**HTH La-type RNA-binding domain-containing protein (TGGT1_268950), Toxoplasma gondii**

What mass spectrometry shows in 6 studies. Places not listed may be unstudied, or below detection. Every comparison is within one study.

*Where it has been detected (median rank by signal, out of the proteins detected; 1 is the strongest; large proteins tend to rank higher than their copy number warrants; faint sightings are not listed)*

* tachyzoites [#340 of 4400 (3 studies, 230 to 350)]
* cultured cells [#300 of 2600 (1 study)]

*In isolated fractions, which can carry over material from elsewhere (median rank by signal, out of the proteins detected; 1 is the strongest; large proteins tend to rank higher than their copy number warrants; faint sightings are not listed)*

* tachyzoites, secreted proteins [#120 of 610 (1 study)]
* tachyzoites, vesicle-depleted supernatant [#140 of 510 (1 study)]

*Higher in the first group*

* Toxoplasma gondii infection vs uninfected — cultured human cells — quantified only in infected (n=6)